**I79_003329, Cell division cycle protein 16-like in Cricetulus griseus**

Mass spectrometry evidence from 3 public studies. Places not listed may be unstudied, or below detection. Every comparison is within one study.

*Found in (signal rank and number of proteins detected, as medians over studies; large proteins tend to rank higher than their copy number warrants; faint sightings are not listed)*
CHO-K1 cells: #2100 of 4400 (3 studies, 1300 to 2500)
CHO-K1GS cells: #2900 of 4700 (1 study)

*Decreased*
stationary phase (168 h) vs exponential growth phase (96 h) [non-antibody-producing CHO-K1GS cells grown in shake-flask culture]: 1.9× (n=4)